Title: Clostridioides difficile CD630_08070 Uncharacterized protein

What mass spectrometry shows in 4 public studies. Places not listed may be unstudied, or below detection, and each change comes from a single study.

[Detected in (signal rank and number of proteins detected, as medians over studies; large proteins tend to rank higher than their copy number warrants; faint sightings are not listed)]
• cultured cells; rank 120 of 1600 (3 studies, 90 to 160)
• cultured cells (Clostridioides difficile with Agathobacter rectalis); rank 140 of 1700 (1 study)

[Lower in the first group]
• spores vs vegetative cells, in spores of Clostridioides difficile 630 vs vegetative cells of Clostridioides difficile 630 grown in culture: 9.6x (n=3)